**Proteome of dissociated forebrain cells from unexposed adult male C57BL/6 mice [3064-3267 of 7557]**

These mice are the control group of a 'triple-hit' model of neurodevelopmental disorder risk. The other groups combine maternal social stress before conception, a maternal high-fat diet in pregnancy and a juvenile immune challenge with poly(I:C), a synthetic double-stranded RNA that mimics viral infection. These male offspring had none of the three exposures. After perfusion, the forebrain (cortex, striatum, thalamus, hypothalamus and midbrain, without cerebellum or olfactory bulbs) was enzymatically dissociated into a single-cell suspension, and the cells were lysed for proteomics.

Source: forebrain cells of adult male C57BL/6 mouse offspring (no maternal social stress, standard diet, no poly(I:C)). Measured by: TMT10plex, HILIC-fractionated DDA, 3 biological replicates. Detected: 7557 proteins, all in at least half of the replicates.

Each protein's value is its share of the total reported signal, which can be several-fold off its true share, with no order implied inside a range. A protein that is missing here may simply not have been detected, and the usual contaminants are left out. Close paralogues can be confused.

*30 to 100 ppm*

| gene | protein id | protein name |
| --- | --- | --- |
| Abcd2 | Q61285 | ATP-binding cassette sub-family D member 2 |
| Acbd6 | Q9D061 | Acyl-CoA-binding domain-containing protein 6 |
| Actl6a | Q9Z2N8 | Actin-like protein 6A |
| Adcy5 | P84309 | Adenylate cyclase type 5 |
| Adhfe1 | Q8R0N6 | Hydroxyacid-oxoacid transhydrogenase, mitochondrial |
| Adprh | P54923 | ADP-ribosylhydrolase ARH1 |
| Aida | Q8C4Q6 | Axin interactor, dorsalization-associated protein |
| Akap8 | Q9DBR0 | A-kinase anchor protein 8 |
| Amacr | O09174 | Alpha-methylacyl-CoA racemase |
| Arih1 | Q9Z1K5 | E3 ubiquitin-protein ligase ARIH1 |
| Atp11a | P98197 | Phospholipid-transporting ATPase IH |
| Bcat2 | O35855 | Branched-chain-amino-acid aminotransferase, mitochondrial |
| Becn1 | O88597 | Beclin-1 |
| Bicd2 | Q921C5 | Protein bicaudal D homolog 2 |
| Braf | P28028 | Serine/threonine-protein kinase B-raf |
| Bud31 | Q6PGH1 | Protein BUD31 homolog |
| Camk4 | P08414 | Calcium/calmodulin-dependent protein kinase type IV |
| Caskin2 | Q8VHK1 | Caskin-2 |
| Cbr4 | Q91VT4 | 3-oxoacyl-[acyl-carrier-protein] reductase |
| Ccdc43 | Q9CR29 | Coiled-coil domain-containing protein 43 |
| Ccdc51 | Q3URS9 | Mitochondrial potassium channel |
| Celf2 | Q9Z0H4 | CUGBP Elav-like family member 2 |
| Cers2 | Q924Z4 | Ceramide synthase 2 |
| Cfap52 | Q5F201 | Cilia- and flagella-associated protein 52 |
| Chkb | O55229 | Choline/ethanolamine kinase |
| Chmp2b | Q8BJF9 | Charged multivesicular body protein 2b |
| Cisd1 | Q91WS0 | CDGSH iron-sulfur domain-containing protein 1 |
| Cmtm5 | Q9D6G9 | CKLF-like MARVEL transmembrane domain-containing protein 5 |
| Csnk2b | P67871 | Casein kinase II subunit beta |
| Cyria | Q8BHZ0 | CYFIP-related Rac1 interactor A |
| D8Ertd738e | Q8R1F0 | Leydig cell tumor 10 kDa protein homolog |
| Dab2ip | Q3UHC7 | Disabled homolog 2-interacting protein |
| Ddx3x/D1Pas1 | Q62167 | ATP-dependent RNA helicase DDX3X |
| Ddx50 | Q99MJ9 | ATP-dependent RNA helicase DDX50 |
| Dhx30 | Q99PU8 | ATP-dependent RNA helicase DHX30 |
| Dhx38 | Q80X98 | Pre-mRNA-splicing factor ATP-dependent RNA helicase PRP16 |
| Dmac2l | Q9CRA7 | ATP synthase subunit s, mitochondrial |
| Dnajc9 | Q91WN1 | DnaJ homolog subfamily C member 9 |
| Dus3l | Q91XI1 | tRNA-dihydrouridine(47) synthase [NAD(P)(+)]-like |
| Dynll1 | P63168 | Dynein light chain 1, cytoplasmic |
| Ebna1bp2 | Q9D903 | Probable rRNA-processing protein EBP2 |
| Eif1a/Eif1ax | Q60872 | Eukaryotic translation initiation factor 1A |
| Eif2b3 | B1AUN3 | Translation initiation factor eIF2B subunit gamma |
| Eipr1 | Q8K0G5 | EARP and GARP complex-interacting protein 1 |
| Emb | P21995 | Embigin |
| Epm2aip1 | Q8VEH5 | EPM2A-interacting protein 1 |
| Epn1 | Q80VP1 | Epsin-1 |
| Evi5l | H3BL92 | Ecotropic viral integration site 5 like |
| Evl | P70429 | Ena/VASP-like protein |
| Extl2 | Q9ES89 | Exostosin-like 2 |
| Fam136a | Q9CR98 | Protein FAM136A |
| Fam151b | D3YUE4 | Protein FAM151B |
| Fbll1 | Q80WS3 | RNA 2'-O-methyltransferase FBLL1 |
| Fkbp8 | O35465 | Peptidyl-prolyl cis-trans isomerase FKBP8 |
| Fn3k | Q9ER35 | Fructosamine-3-kinase |
| Fuca2 | Q99KR8 | Plasma alpha-L-fucosidase |
| Gatad2b | Q8VHR5 | Transcriptional repressor p66-beta |
| Gde1 | Q9JL56 | Glycerophosphodiester phosphodiesterase 1 |
| Ghitm | Q91VC9 | Growth hormone-inducible transmembrane protein |
| Gnai3 | Q9DC51 | Guanine nucleotide-binding protein G(i) subunit alpha-3 |
| Gnaz | O70443 | Guanine nucleotide-binding protein G(z) subunit alpha |
| Gnb2 | P62880 | Guanine nucleotide-binding protein G(I)/G(S)/G(T) subunit beta-2 |
| Gng5 | Q80SZ7 | Guanine nucleotide-binding protein G(I)/G(S)/G(O) subunit gamma-5 |
| Gnpat | P98192 | Dihydroxyacetone phosphate acyltransferase |
| Golm1 | Q91XA2 | Golgi membrane protein 1 |
| Gosr1 | O88630 | Golgi SNAP receptor complex member 1 |
| Gpt | Q8QZR5 | Alanine aminotransferase 1 |
| Gtpbp1 | O08582 | GTP-binding protein 1 |
| Guk1 | Q64520 | Guanylate kinase |
| Hars2 | Q99KK9 | Histidine--tRNA ligase, mitochondrial |
| Hcn2 | O88703 | Potassium/sodium hyperpolarization-activated cyclic nucleotide-gated channel 2 |
| Hk3 | Q3TRM8 | Hexokinase-3 |
| Hspg2 | Q05793 | Basement membrane-specific heparan sulfate proteoglycan core protein |
| Ift172 | Q6VH22 | Intraflagellar transport protein 172 homolog |
| Igsf8 | Q8R366 | Immunoglobulin superfamily member 8 |
| Il33 | Q8BVZ5 | Interleukin-33 |
| Itpk1 | Q8BYN3 | Inositol-tetrakisphosphate 1-kinase |
| Itpkb | B2RXC2 | Kinase |
| Iws1 | Q8C1D8 | Protein IWS1 homolog |
| Jam2 | Q9JI59 | Junctional adhesion molecule B |
| Kdm1a | Q6ZQ88 | Lysine-specific histone demethylase 1A |
| Lmf2 | Q8C3X8 | Lipase maturation factor 2 |
| Lrrfip1 | Q3UZ39 | Leucine-rich repeat flightless-interacting protein 1 |
| Lrrfip2 | Q91WK0 | Leucine-rich repeat flightless-interacting protein 2 |
| Lsm2 | O35900 | U6 snRNA-associated Sm-like protein LSm2 |
| Lyar | Q08288 | Cell growth-regulating nucleolar protein |
| Map3k20 | Q9ESL4 | Mitogen-activated protein kinase kinase kinase 20 |
| Mavs | Q8VCF0 | Mitochondrial antiviral-signaling protein |
| Mindy1 | Q76LS9 | Ubiquitin carboxyl-terminal hydrolase MINDY-1 |
| Mlc1 | Q8VHK5 | Membrane protein MLC1 |
| Mpc1 | P63030 | Mitochondrial pyruvate carrier 1 |
| Mre11 | Q61216 | Double-strand break repair protein MRE11 |
| Mrpl1 | Q99N96 | Large ribosomal subunit protein uL1m |
| Mrps9 | Q9D7N3 | Small ribosomal subunit protein uS9m |
| Mtmr10 | Q7TPM9 | Myotubularin-related protein 10 |
| Ncstn | P57716 | Nicastrin |
| Ndufb8 | Q9D6J5 | NADH dehydrogenase [ubiquinone] 1 beta subcomplex subunit 8, mitochondrial |
| Nif3l1 | Q9EQ80 | NIF3-like protein 1 |
| Nit1 | Q8VDK1 | Deaminated glutathione amidase |
| Nme7 | Q9QXL8 | Nucleoside diphosphate kinase homolog 7 |
| Nmi | O35309 | N-myc-interactor |
| Nras | P08556 | GTPase NRas |
| Nrbp1 | Q99J45 | Nuclear receptor-binding protein |
| Nrbp2 | Q91V36 | Nuclear receptor-binding protein 2 |
| Nudcd1 | Q6PIP5 | NudC domain-containing protein 1 |
| Nudt12 | Q9DCN1 | NAD-capped RNA hydrolase NUDT12 |
| Nxf1 | Q99JX7 | Nuclear RNA export factor 1 |
| Oxsm | Q9D404 | 3-oxoacyl-[acyl-carrier-protein] synthase, mitochondrial |
| Parp9 | Q8CAS9 | Protein mono-ADP-ribosyltransferase PARP9 |
| Pdk2 | Q9JK42 | [Pyruvate dehydrogenase (acetyl-transferring)] kinase isozyme 2, mitochondrial |
| Plod3 | Q9R0E1 | Multifunctional procollagen lysine hydroxylase and glycosyltransferase LH3 |
| Poldip3 | Q8BG81 | Polymerase delta-interacting protein 3 |
| Ppie | Q9QZH3 | Peptidyl-prolyl cis-trans isomerase E |
| Ppil4 | Q9CXG3 | Peptidyl-prolyl cis-trans isomerase-like 4 |
| Ppp1r1b | Q60829 | Protein phosphatase 1 regulatory subunit 1B |
| Ppp1r2 | Q9DCL8 | Protein phosphatase inhibitor 2 |
| Ppp1r8 | Q8R3G1 | Nuclear inhibitor of protein phosphatase 1 |
| Ppp2r2d | Q925E7 | Serine/threonine-protein phosphatase 2A 55 kDa regulatory subunit B delta isoform |
| Prpf38a | Q4FK66 | Pre-mRNA-splicing factor 38A |
| Prpf38b | Q80SY5 | Pre-mRNA-splicing factor 38B |
| Prpsap1 | Q9D0M1 | Phosphoribosyl pyrophosphate synthase-associated protein 1 |
| Psme3ip1 | Q91WE2 | PSME3-interacting protein |
| Psph | Q99LS3 | Phosphoserine phosphatase |
| Ptk2b | Q9QVP9 | Protein-tyrosine kinase 2-beta |
| Ptprc | P06800 | Receptor-type tyrosine-protein phosphatase C |
| Ptrh2 | Q8R2Y8 | Peptidyl-tRNA hydrolase 2, mitochondrial |
| Pts | Q9R1Z7 | 6-pyruvoyl tetrahydrobiopterin synthase |
| Pycr3 | Q9DCC4 | Pyrroline-5-carboxylate reductase 3 |
| Qrich1 | Q3UA37 | Transcriptional regulator QRICH1 |
| Rapgef4 | Q9EQZ6 | Rap guanine nucleotide exchange factor 4 |
| Rars2 | Q3U186 | Probable arginine--tRNA ligase, mitochondrial |
| Rbbp5 | Q8BX09 | Retinoblastoma-binding protein 5 |
| Rbm10 | Q99KG3 | RNA-binding protein 10 |
| Rbm22 | Q8BHS3 | Pre-mRNA-splicing factor RBM22 |
| Rbsn | Q80Y56 | Rabenosyn-5 |
| Rfk | Q8CFV9 | Riboflavin kinase |
| Rhot1 | Q8BG51 | Mitochondrial Rho GTPase 1 |
| Rnf40 | Q3U319 | E3 ubiquitin-protein ligase BRE1B |
| Rps26 | P62855 | Small ribosomal subunit protein eS26 |
| Rps28 | P62858 | Small ribosomal subunit protein eS28 |
| Rtn4ip1 | Q924D0 | NAD(P)H oxidoreductase RTN4IP1, mitochondrial |
| Scfd2 | Q8BTY8 | Sec1 family domain-containing protein 2 |
| Scn2b | Q56A07 | Sodium channel regulatory subunit beta-2 |
| Sec11a | Q9R0P6 | Signal peptidase complex catalytic subunit SEC11A |
| Selenof | Q9ERR7 | Selenoprotein F |
| Senp7 | Q8BUH8 | Sentrin-specific protease 7 |
| Sh3gl3 | Q62421 | Endophilin-A3 |
| Slc23a2 | Q9EPR4 | Solute carrier family 23 member 2 |
| Slc25a35 | Q5SWT3 | Solute carrier family 25 member 35 |
| Slc38a1 | Q8K2P7 | Sodium-coupled neutral amino acid symporter 1 |
| Smpdl3a | P70158 | Cyclic GMP-AMP phosphodiesterase SMPDL3A |
| Snrpc | Q62241 | U1 small nuclear ribonucleoprotein C |
| Snx4 | Q91YJ2 | Sorting nexin-4 |
| Sparc | P07214 | SPARC |
| Srbd1 | Q497V5 | S1 RNA-binding domain-containing protein 1 |
| Ssbp1 | Q9CYR0 | Single-stranded DNA-binding protein, mitochondrial |
| Ssr3 | Q9DCF9 | Translocon-associated protein subunit gamma |
| Stk10 | O55098 | Serine/threonine-protein kinase 10 |
| Stn1 | Q8K2X3 | CST complex subunit STN1 |
| Stom | P54116 | Stomatin |
| Stoml2 | Q99JB2 | Stomatin-like protein 2, mitochondrial |
| Strip1 | Q8C079 | Striatin-interacting protein 1 |
| Stub1 | Q9WUD1 | E3 ubiquitin-protein ligase CHIP |
| Stx4 | P70452 | Syntaxin-4 |
| Stxbp5l | Q5DQR4 | Syntaxin-binding protein 5-like |
| Sumo1 | P63166 | Small ubiquitin-related modifier 1 |
| Tgtp2/Tgtp1 | Q3T9E4 | T-cell-specific guanine nucleotide triphosphate-binding protein 2 |
| Timm13 | P62075 | Mitochondrial import inner membrane translocase subunit Tim13 |
| Timm29 | Q8BGX2 | Mitochondrial import inner membrane translocase subunit Tim29 |
| Tmcc3 | Q8R310 | Transmembrane and coiled-coil domain protein 3 |
| Tmed2 | Q9R0Q3 | Transmembrane emp24 domain-containing protein 2 |
| Tmem214 | Q8BM55 | Transmembrane protein 214 |
| Tmem33 | Q9CR67 | Transmembrane protein 33 |
| Tmtc3 | Q8BRH0 | Protein O-mannosyl-transferase TMTC3 |
| Tom1 | O88746 | Target of Myb1 membrane trafficking protein |
| Trappc4 | Q9ES56 | Trafficking protein particle complex subunit 4 |
| Trappc9 | Q3U0M1 | Trafficking protein particle complex subunit 9 |
| Trip10 | Q8CJ53 | Cdc42-interacting protein 4 |
| Trpm3 | J9SQF3 | Transient receptor potential cation channel subfamily M member 3 |
| Ttc1 | Q91Z38 | Tetratricopeptide repeat protein 1 |
| Ttn | A2ASS6 | Titin |
| Tubgcp2 | Q921G8 | Gamma-tubulin complex component 2 |
| U2af1 | Q9D883 | Splicing factor U2AF 35 kDa subunit |
| Ube2d2 | P62838 | Ubiquitin-conjugating enzyme E2 D2 |
| Ubr2 | Q6WKZ8 | E3 ubiquitin-protein ligase UBR2 |
| Ufsp2 | Q99K23 | Ufm1-specific protease 2 |
| Ugdh | O70475 | UDP-glucose 6-dehydrogenase |
| Uqcrh | P99028 | Cytochrome b-c1 complex subunit 6, mitochondrial |
| Urb2 | E9Q7L1 | URB2 ribosome biogenesis 2 homolog (S. cerevisiae) |
| Usp11 | Q99K46 | Ubiquitin carboxyl-terminal hydrolase 11 |
| Usp19 | Q3UJD6 | Ubiquitin carboxyl-terminal hydrolase 19 |
| Vps28 | Q9D1C8 | Vacuolar protein sorting-associated protein 28 homolog |
| Vps41 | Q5KU39 | Vacuolar protein sorting-associated protein 41 homolog |
| Vps8 | Q0P5W1 | Vacuolar protein sorting-associated protein 8 homolog |
| Wdr26 | Q8C6G8 | WD repeat-containing protein 26 |
| Xpo4 | Q9ESJ0 | Exportin-4 |
| Xylb | Q3TNA1 | Xylulose kinase |
| Ythdc1 | E9Q5K9 | YTH domain-containing protein 1 |
| Zbtb20 | Q8K0L9 | Zinc finger and BTB domain-containing protein 20 |
| Zbtb8os | Q505B7 | Protein archease |
| Zfp62 | Q8C827 | Zinc finger protein 62 |
| Zfyve1 | Q810J8 | Zinc finger FYVE domain-containing protein 1 |
| Zhx2 | Q8C0C0 | Zinc fingers and homeoboxes protein 2 |
| Zmynd11 | Q8R5C8 | Zinc finger MYND domain-containing protein 11 |